**PS 42:3**

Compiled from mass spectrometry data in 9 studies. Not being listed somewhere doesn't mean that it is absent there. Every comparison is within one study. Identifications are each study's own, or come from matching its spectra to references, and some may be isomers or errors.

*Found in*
liver (Mus musculus) — 2 studies
shoot (Arabidopsis thaliana) — 1 study
leaf (Arabidopsis thaliana) — 1 study
root (Arabidopsis thaliana) — 1 study
frontal cortex (Homo sapiens) — 1 study
RCC4 cells (Homo sapiens) — 1 study
sciatic nerve (Mus musculus) — 1 study
epididymal adipose tissue (Mus musculus) — 1 study
cerebral cortex (Mus musculus) — 1 study
skeletal muscle (Mus musculus) — 1 study
RAW264.7 cells (Mus musculus) — 1 study

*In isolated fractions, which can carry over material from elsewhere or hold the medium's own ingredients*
RAW264.7 cells, dense microsomes (Mus musculus) — 1 study
RAW264.7 cells, mitochondria (Mus musculus) — 1 study
RAW264.7 cells, nucleus (Mus musculus) — 1 study
RAW264.7 cells, plasma membrane (Mus musculus) — 1 study